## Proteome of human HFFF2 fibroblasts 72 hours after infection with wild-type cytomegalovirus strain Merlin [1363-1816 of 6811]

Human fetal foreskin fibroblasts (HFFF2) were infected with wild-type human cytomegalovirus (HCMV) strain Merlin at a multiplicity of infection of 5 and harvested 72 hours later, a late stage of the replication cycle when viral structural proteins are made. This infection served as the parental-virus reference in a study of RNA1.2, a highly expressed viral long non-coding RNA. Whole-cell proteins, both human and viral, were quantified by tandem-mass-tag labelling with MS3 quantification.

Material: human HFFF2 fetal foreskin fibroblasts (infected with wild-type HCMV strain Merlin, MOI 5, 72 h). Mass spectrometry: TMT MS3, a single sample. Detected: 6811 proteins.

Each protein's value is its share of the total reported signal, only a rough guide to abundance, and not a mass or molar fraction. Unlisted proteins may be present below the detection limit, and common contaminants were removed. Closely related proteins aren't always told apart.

1363. ADA [P00813]  0.019%
1364. HTATIP2 [Q9BUP3]  0.019%
1365. HGS [O14964]  0.019%
1366. IFIT5 [Q13325]  0.019%
1367. EFL1 [Q7Z2Z2]  0.019%
1368. MAP2K1 [Q02750]  0.019%
1369. METTL3 [Q86U44]  0.019%
1370. ADSL [P30566]  0.019%
1371. PSMB2 [P49721]  0.019%
1372. LRRC40 [Q9H9A6]  0.019%
1373. XRN1 [Q8IZH2]  0.019%
1374. HMGB2 [P26583]  0.019%
1375. DOCK1 [Q14185]  0.019%
1376. CDC42 [P60953]  0.019%
1377. RAB3GAP1 [Q15042]  0.019%
1378. SH3PXD2B [A1X283]  0.019%
1379. PPIL1 [Q9Y3C6]  0.019%
1380. ELP1 [O95163]  0.019%
1381. BRD4 [O60885]  0.019%
1382. PLCB3 [Q01970]  0.019%
1383. PPME1 [Q9Y570]  0.019%
1384. ERAP1 [Q9NZ08]  0.019%
1385. EMC1 [Q8N766]  0.019%
1386. LMAN2 [Q12907]  0.019%
1387. DNAJC10 [Q8IXB1]  0.019%
1388. CRYZ [Q08257]  0.019%
1389. ERLIN2 [O94905]  0.019%
1390. UQCRFS1 [P47985]  0.019%
1391. UL150 [Q6SW05] from Human cytomegalovirus  0.019%
1392. PSMD7 [P51665]  0.019%
1393. XPO5 [Q9HAV4]  0.019%
1394. TIMP3 [P35625]  0.019%
1395. TRAPPC8 [Q9Y2L5]  0.019%
1396. TBC1D9B [Q66K14]  0.019%
1397. GATD3 [P0DPI2]  0.019%
1398. SUB1 [P53999]  0.019%
1399. RALA [P11233]  0.019%
1400. PTGS1 [P23219]  0.019%
1401. PAPSS2 [O95340]  0.019%
1402. CHD3 [Q12873]  0.019%
1403. XPO7 [Q9UIA9]  0.019%
1404. SLC25A13 [Q9UJS0]  0.019%
1405. XAB2 [Q9HCS7]  0.019%
1406. TRIM21 [P19474]  0.019%
1407. SYNM [O15061]  0.019%
1408. CSTB [P04080]  0.019%
1409. RPLP2 [P05387]  0.019%
1410. SPCS2 [Q15005]  0.019%
1411. ERLEC1 [Q96DZ1]  0.019%
1412. SPR [P35270]  0.019%
1413. COMT [P21964]  0.019%
1414. STOML2 [Q9UJZ1]  0.019%
1415. AP1M1 [Q9BXS5]  0.019%
1416. VWA8 [A3KMH1]  0.019%
1417. ITPR3 [Q14573]  0.019%
1418. PICALM [Q13492]  0.018%
1419. ALDH4A1 [P30038]  0.018%
1420. CTNNBL1 [Q8WYA6]  0.018%
1421. PUM1 [Q14671]  0.018%
1422. AP1B1 [Q10567]  0.018%
1423. DAP [P51397]  0.018%
1424. ANKFY1 [Q9P2R3]  0.018%
1425. LIMS1 [P48059]  0.018%
1426. gH [Q6SW67] from Human cytomegalovirus  0.018%
1427. MARCKS [P29966]  0.018%
1428. PGM2L1 [Q6PCE3]  0.018%
1429. RRS1 [Q15050]  0.018%
1430. TK1 [P04183]  0.018%
1431. DOCK10 [Q96BY6]  0.018%
1432. AQR [O60306]  0.018%
1433. RABGGTA [Q92696]  0.018%
1434. SF3A3 [Q12874]  0.018%
1435. HMOX2 [P30519]  0.018%
1436. SERPINE2 [P07093]  0.018%
1437. ADRM1 [Q16186]  0.018%
1438. SARNP [P82979]  0.018%
1439. S100A4 [P26447]  0.018%
1440. BAZ1B [Q9UIG0]  0.018%
1441. CNN1 [P51911]  0.018%
1442. PRPF3 [O43395]  0.018%
1443. TACC1 [O75410]  0.018%
1444. MAP7D1 [Q3KQU3]  0.018%
1445. STXBP1 [P61764]  0.018%
1446. PDPR [Q8NCN5]  0.018%
1447. ACAP2 [Q15057]  0.018%
1448. FKBP3 [Q00688]  0.018%
1449. EXOC5 [O00471]  0.018%
1450. SCYL1 [Q96KG9]  0.018%
1451. MSH2 [P43246]  0.018%
1452. HNRNPH3 [P31942]  0.018%
1453. DHX38 [Q92620]  0.018%
1454. LPP [Q93052]  0.018%
1455. CPT2 [P23786]  0.018%
1456. ARPC5 [O15511]  0.018%
1457. YKT6 [O15498]  0.018%
1458. RUFY1 [Q96T51]  0.018%
1459. IDH3B [O43837]  0.018%
1460. CMAS [Q8NFW8]  0.018%
1461. UTP15 [Q8TED0]  0.018%
1462. GNS [P15586]  0.018%
1463. ACOT9 [Q9Y305]  0.018%
1464. UL88 [F5H9F9] from Human cytomegalovirus  0.018%
1465. WDR3 [Q9UNX4]  0.018%
1466. TNS3 [Q68CZ2]  0.018%
1467. GNB1 [P62873]  0.018%
1468. ANKLE2 [Q86XL3]  0.018%
1469. BANF1 [O75531]  0.018%
1470. UL29 [Q6SWA3] from Human cytomegalovirus  0.018%
1471. EXOC4 [Q96A65]  0.018%
1472. MPRIP [Q6WCQ1]  0.018%
1473. AK1 [P00568]  0.018%
1474. PDLIM1 [O00151]  0.018%
1475. HMGA1 [P17096]  0.018%
1476. ARFGAP3 [Q9NP61]  0.018%
1477. AGPS [O00116]  0.018%
1478. VPS11 [Q9H270]  0.018%
1479. SMG1 [Q96Q15]  0.018%
1480. UBE2M [P61081]  0.018%
1481. KDM1A [O60341]  0.018%
1482. ZFYVE1 [Q9HBF4]  0.018%
1483. LBR [Q14739]  0.018%
1484. DPP9 [Q86TI2]  0.018%
1485. BZW2 [Q9Y6E2]  0.018%
1486. OSBPL8 [Q9BZF1]  0.018%
1487. MINPP1 [Q9UNW1]  0.018%
1488. STXBP2 [Q15833]  0.018%
1489. CHERP [Q8IWX8]  0.018%
1490. CDC73 [Q6P1J9]  0.018%
1491. ATP2B4 [P23634]  0.018%
1492. CAP2 [P40123]  0.018%
1493. NCLN [Q969V3]  0.018%
1494. VPS41 [P49754]  0.018%
1495. EIF1AX [P47813]  0.018%
1496. THOC1 [Q96FV9]  0.018%
1497. PMM2 [O15305]  0.018%
1498. ARID1A [O14497]  0.018%
1499. RPL27A [P46776]  0.018%
1500. TBCD [Q9BTW9]  0.018%
1501. PDLIM4 [P50479]  0.018%
1502. PUM3 [Q15397]  0.017%
1503. CCDC47 [Q96A33]  0.017%
1504. HMGN5 [P82970]  0.017%
1505. GSS [P48637]  0.017%
1506. PC [P11498]  0.017%
1507. RPS20 [P60866]  0.017%
1508. ATP6V1H [Q9UI12]  0.017%
1509. CCDC22 [O60826]  0.017%
1510. MYO1D [O94832]  0.017%
1511. CYRIB [Q9NUQ9]  0.017%
1512. CNBP [P62633]  0.017%
1513. RAB11FIP1 [Q6WKZ4]  0.017%
1514. CYB5R2 [Q6BCY4]  0.017%
1515. ZPR1 [O75312]  0.017%
1516. CMTR1 [Q8N1G2]  0.017%
1517. COPS3 [Q9UNS2]  0.017%
1518. PCYT1A [P49585]  0.017%
1519. HINT1 [P49773]  0.017%
1520. INPPL1 [O15357]  0.017%
1521. PRPF4 [O43172]  0.017%
1522. SUCLG1 [P53597]  0.017%
1523. UTP11 [Q9Y3A2]  0.017%
1524. NUDT9 [Q9BW91]  0.017%
1525. EIF4E [P06730]  0.017%
1526. RNF20 [Q5VTR2]  0.017%
1527. RPS14 [P62263]  0.017%
1528. PTGES3 [Q15185]  0.017%
1529. PBDC1 [Q9BVG4]  0.017%
1530. CUL4B [Q13620]  0.017%
1531. DNAJC2 [Q99543]  0.017%
1532. ZC3H7A [Q8IWR0]  0.017%
1533. PDHA1 [P08559]  0.017%
1534. VPS33A [Q96AX1]  0.017%
1535. SLMAP [Q14BN4]  0.017%
1536. SACS [Q9NZJ4]  0.017%
1537. VPS39 [Q96JC1]  0.017%
1538. GTPBP1 [O00178]  0.017%
1539. SEC13 [P55735]  0.017%
1540. CAPZA2 [P47755]  0.017%
1541. LYPLA2 [O95372]  0.017%
1542. LPCAT1 [Q8NF37]  0.017%
1543. ZC3H11A [O75152]  0.017%
1544. CTTNBP2NL [Q9P2B4]  0.017%
1545. UBE2I [P63279]  0.017%
1546. POFUT1 [Q9H488]  0.017%
1547. SLC25A1 [P53007]  0.017%
1548. PTPN11 [Q06124]  0.017%
1549. NDUFV1 [P49821]  0.017%
1550. FEN1 [P39748]  0.017%
1551. LUC7L2 [Q9Y383]  0.017%
1552. ATAD3A [Q9NVI7]  0.017%
1553. ABR [Q12979]  0.017%
1554. EPB41 [P11171]  0.017%
1555. AGRN [O00468]  0.017%
1556. ESYT2 [A0FGR8]  0.017%
1557. NCAPD2 [Q15021]  0.017%
1558. AFF4 [Q9UHB7]  0.017%
1559. MRC2 [Q9UBG0]  0.017%
1560. PDIA5 [Q14554]  0.017%
1561. GSTM1 [P09488]  0.017%
1562. CAPZA1 [P52907]  0.017%
1563. CPSF1 [Q10570]  0.017%
1564. YAP1 [P46937]  0.017%
1565. FAU [P62861]  0.017%
1566. MMUT [P22033]  0.017%
1567. ILVBL [A1L0T0]  0.017%
1568. AGK [Q53H12]  0.017%
1569. TTC1 [Q99614]  0.017%
1570. NIFK [Q9BYG3]  0.017%
1571. UBR1 [Q8IWV7]  0.017%
1572. DRG2 [P55039]  0.017%
1573. FYCO1 [Q9BQS8]  0.017%
1574. AIP [O00170]  0.017%
1575. CNDP2 [Q96KP4]  0.017%
1576. EXOC2 [Q96KP1]  0.017%
1577. S100A13 [Q99584]  0.017%
1578. CHD2 [O14647]  0.017%
1579. GNL3 [Q9BVP2]  0.017%
1580. IPO9 [Q96P70]  0.017%
1581. UBE3C [Q15386]  0.017%
1582. SLC25A10 [B4DLN1]  0.017%
1583. EXOC1 [Q9NV70]  0.017%
1584. GIT2 [Q14161]  0.017%
1585. BIN1 [O00499]  0.017%
1586. TACC3 [Q9Y6A5]  0.016%
1587. SNW1 [Q13573]  0.016%
1588. AFG2A [Q8NB90]  0.016%
1589. REEP5 [Q00765]  0.016%
1590. CRMP1 [Q14194]  0.016%
1591. PFAS [O15067]  0.016%
1592. RAB10 [P61026]  0.016%
1593. STRN [O43815]  0.016%
1594. PPP2R5C [Q13362]  0.016%
1595. ATOX1 [O00244]  0.016%
1596. HELZ2 [Q9BYK8]  0.016%
1597. ARMCX3 [Q9UH62]  0.016%
1598. UAP1L1 [Q3KQV9]  0.016%
1599. DOCK11 [Q5JSL3]  0.016%
1600. ADGRE5 [P48960]  0.016%
1601. HMMR [O75330]  0.016%
1602. SCPEP1 [Q9HB40]  0.016%
1603. TTC27 [Q6P3X3]  0.016%
1604. MAP1S [Q66K74]  0.016%
1605. DNAJA3 [Q96EY1]  0.016%
1606. CDC23 [Q9UJX2]  0.016%
1607. DIDO1 [Q9BTC0]  0.016%
1608. LACTB2 [Q53H82]  0.016%
1609. GNPAT [O15228]  0.016%
1610. SERPINB8 [P50452]  0.016%
1611. ATP6V0A1 [Q93050]  0.016%
1612. UL37 [Q6SW94] from Human cytomegalovirus  0.016%
1613. CD9 [P21926]  0.016%
1614. RNMT [O43148]  0.016%
1615. PXDN [Q92626]  0.016%
1616. NOP14 [P78316]  0.016%
1617. RARS2 [Q5T160]  0.016%
1618. HERC5 [Q9UII4]  0.016%
1619. SEC24A [O95486]  0.016%
1620. GEMIN4 [P57678]  0.016%
1621. NFKB1 [P19838]  0.016%
1622. NDRG1 [Q92597]  0.016%
1623. HERC2 [O95714]  0.016%
1624. ERLIN1 [O75477]  0.016%
1625. SNRPA [P09012]  0.016%
1626. PRKCD [Q05655]  0.016%
1627. TOR1AIP1 [Q5JTV8]  0.016%
1628. PPP6R3 [Q5H9R7]  0.016%
1629. KIFBP [Q96EK5]  0.016%
1630. PGLS [O95336]  0.016%
1631. BTAF1 [O14981]  0.016%
1632. NOC3L [Q8WTT2]  0.016%
1633. CLINT1 [Q14677]  0.016%
1634. FAF2 [Q96CS3]  0.016%
1635. ACSL1 [P33121]  0.016%
1636. PSME3 [P61289]  0.016%
1637. OGA [O60502]  0.016%
1638. SNX3 [O60493]  0.016%
1639. NDUFV3 [P56181]  0.016%
1640. MMS19 [Q96T76]  0.016%
1641. SEC62 [Q99442]  0.016%
1642. PAK1 [Q13153]  0.016%
1643. SAMM50 [Q9Y512]  0.016%
1644. DDX27 [Q96GQ7]  0.016%
1645. GOLGA5 [Q8TBA6]  0.016%
1646. DNMBP [Q6XZF7]  0.016%
1647. ANAPC7 [Q9UJX3]  0.016%
1648. SERPINB1 [P30740]  0.016%
1649. TCEA1 [P23193]  0.016%
1650. RRP1B [Q14684]  0.016%
1651. PFDN5 [Q99471]  0.016%
1652. REXO2 [Q9Y3B8]  0.016%
1653. RPS15 [P62841]  0.016%
1654. CSTF3 [Q12996]  0.016%
1655. UBA3 [Q8TBC4]  0.016%
1656. VAV2 [P52735]  0.016%
1657. RELCH [Q9P260]  0.016%
1658. AK3 [Q9UIJ7]  0.016%
1659. P3H2 [Q8IVL5]  0.016%
1660. LARP4B [Q92615]  0.016%
1661. COX5A [P20674]  0.016%
1662. TBCB [Q99426]  0.016%
1663. HEBP1 [Q9NRV9]  0.016%
1664. LARP7 [Q4G0J3]  0.016%
1665. UROD [P06132]  0.016%
1666. TOR1AIP2 [Q8NFQ8]  0.016%
1667. ANKRD28 [O15084]  0.016%
1668. PRPSAP2 [O60256]  0.016%
1669. OCIAD1 [Q9NX40]  0.016%
1670. SNX5 [Q9Y5X3]  0.016%
1671. TOMM5 [Q8N4H5]  0.016%
1672. TBC1D15 [Q8TC07]  0.016%
1673. RPL38 [P63173]  0.016%
1674. ECI2 [O75521]  0.016%
1675. MACROH2A2 [Q9P0M6]  0.016%
1676. TJP1 [Q07157]  0.016%
1677. ECH1 [Q13011]  0.016%
1678. DARS2 [Q6PI48]  0.016%
1679. MCM3AP [O60318]  0.016%
1680. GSR [P00390]  0.016%
1681. METAP2 [P50579]  0.016%
1682. CLPP [Q16740]  0.016%
1683. SKP1 [P63208]  0.016%
1684. FXR2 [P51116]  0.016%
1685. SMARCA4 [P51532]  0.016%
1686. U2AF1 [Q01081]  0.016%
1687. PTMS [P20962]  0.016%
1688. NAA10 [P41227]  0.016%
1689. FAM3C [Q92520]  0.016%
1690. FLOT1 [O75955]  0.016%
1691. HADH [Q16836]  0.016%
1692. TPMT [P51580]  0.016%
1693. LCP1 [P13796]  0.016%
1694. PITPNA [Q00169]  0.016%
1695. GOPC [Q9HD26]  0.016%
1696. CAPG [P40121]  0.016%
1697. SETD3 [Q86TU7]  0.016%
1698. FARSA [Q9Y285]  0.015%
1699. SYNRG [Q9UMZ2]  0.015%
1700. MOV10 [Q9HCE1]  0.015%
1701. CDV3 [Q9UKY7]  0.015%
1702. FABP5 [Q01469]  0.015%
1703. GNA13 [Q14344]  0.015%
1704. CPNE3 [O75131]  0.015%
1705. DDX42 [Q86XP3]  0.015%
1706. MICU1 [Q9BPX6]  0.015%
1707. BOD1L1 [Q8NFC6]  0.015%
1708. APOE [P02649]  0.015%
1709. PTPA [Q15257]  0.015%
1710. CSRP1 [P21291]  0.015%
1711. AIMP2 [Q13155]  0.015%
1712. DDAH1 [O94760]  0.015%
1713. LARS2 [Q15031]  0.015%
1714. CTBP2 [P56545]  0.015%
1715. TM9SF2 [Q99805]  0.015%
1716. GALNT7 [Q86SF2]  0.015%
1717. MRPS22 [P82650]  0.015%
1718. P3H3 [Q8IVL6]  0.015%
1719. FYTTD1 [Q96QD9]  0.015%
1720. OSTF1 [Q92882]  0.015%
1721. SRSF7 [Q16629]  0.015%
1722. TUBA1C [Q9BQE3]  0.015%
1723. SH3BGRL3 [Q9H299]  0.015%
1724. PSMB1 [P20618]  0.015%
1725. RFC1 [P35251]  0.015%
1726. CDKN2AIP [Q9NXV6]  0.015%
1727. CBX3 [Q13185]  0.015%
1728. SF1 [Q15637]  0.015%
1729. SGTA [O43765]  0.015%
1730. GBA1 [P04062]  0.015%
1731. TIAL1 [Q01085]  0.015%
1732. ATRX [P46100]  0.015%
1733. CAB39 [Q9Y376]  0.015%
1734. UBAP2 [Q5T6F2]  0.015%
1735. CCDC93 [Q567U6]  0.015%
1736. TMED7 [Q9Y3B3]  0.015%
1737. RRP9 [O43818]  0.015%
1738. DCTN3 [O75935]  0.015%
1739. VTA1 [Q9NP79]  0.015%
1740. TMTC3 [Q6ZXV5]  0.015%
1741. ARAP1 [Q96P48]  0.015%
1742. EPN1 [Q9Y6I3]  0.015%
1743. AAK1 [Q2M2I8]  0.015%
1744. IRGQ [Q8WZA9]  0.015%
1745. IVD [P26440]  0.015%
1746. FABP3 [P05413]  0.015%
1747. ZNF622 [Q969S3]  0.015%
1748. APMAP [Q9HDC9]  0.015%
1749. DNAJC1 [Q96KC8]  0.015%
1750. VPS26A [O75436]  0.015%
1751. MOGS [Q13724]  0.015%
1752. WASF2 [Q9Y6W5]  0.015%
1753. MSH6 [P52701]  0.015%
1754. MOSPD2 [Q8NHP6]  0.015%
1755. MTCH2 [Q9Y6C9]  0.015%
1756. NECAP2 [Q9NVZ3]  0.015%
1757. VPS53 [Q5VIR6]  0.015%
1758. EIF4A2 [Q14240]  0.015%
1759. XPOT [O43592]  0.015%
1760. SCYL2 [Q6P3W7]  0.015%
1761. RETSAT [Q6NUM9]  0.015%
1762. COPE [O14579]  0.015%
1763. TPP1 [O14773]  0.015%
1764. ADK [P55263]  0.015%
1765. FADS2 [O95864]  0.015%
1766. FKBP5 [Q13451]  0.015%
1767. CIT [O14578]  0.015%
1768. ANLN [Q9NQW6]  0.015%
1769. GLB1 [P16278]  0.015%
1770. SRSF2 [Q01130]  0.015%
1771. NAGK [Q9UJ70]  0.015%
1772. CDK11B [P21127]  0.015%
1773. RFC4 [P35249]  0.015%
1774. PRPS1 [P60891]  0.015%
1775. SH3GL1 [Q99961]  0.015%
1776. RHEB [Q15382]  0.015%
1777. SRP14 [P37108]  0.015%
1778. PTGR1 [Q14914]  0.015%
1779. FAM114A2 [Q9NRY5]  0.015%
1780. TTLL12 [Q14166]  0.015%
1781. SPEN [Q96T58]  0.015%
1782. ELOC [Q15369]  0.015%
1783. ARL8A [Q96BM9]  0.015%
1784. SGPL1 [O95470]  0.015%
1785. ZNF326 [Q5BKZ1]  0.015%
1786. RBM15 [Q96T37]  0.015%
1787. PRKAG1 [P54619]  0.015%
1788. UL102 [F5HIG1] from Human cytomegalovirus  0.015%
1789. FAHD2A [Q96GK7]  0.015%
1790. MRPS26 [Q9BYN8]  0.015%
1791. ERH [P84090]  0.015%
1792. HACD3 [Q9P035]  0.015%
1793. PLPBP [O94903]  0.015%
1794. BPTF [Q12830]  0.015%
1795. UBQLN2 [Q9UHD9]  0.015%
1796. GMDS [O60547]  0.015%
1797. DDX56 [Q9NY93]  0.015%
1798. STIM1 [Q13586]  0.015%
1799. PBXIP1 [Q96AQ6]  0.015%
1800. CDK1 [P06493]  0.015%
1801. PALLD [Q8WX93]  0.015%
1802. OSBPL3 [Q9H4L5]  0.015%
1803. NDUFA10 [O95299]  0.015%
1804. VPS45 [Q9NRW7]  0.015%
1805. SPTLC1 [O15269]  0.015%
1806. POLR1A [O95602]  0.015%
1807. RABGEF1 [Q9UJ41]  0.015%
1808. ASAH1 [Q13510]  0.014%
1809. DDX3Y [O15523]  0.014%
1810. RACGAP1 [Q9H0H5]  0.014%
1811. DYNLRB1 [Q9NP97]  0.014%
1812. NPC1 [O15118]  0.014%
1813. UBFD1 [O14562]  0.014%
1814. MTMR6 [Q9Y217]  0.014%
1815. ARFIP1 [P53367]  0.014%
1816. RRM2 [P31350]  0.014%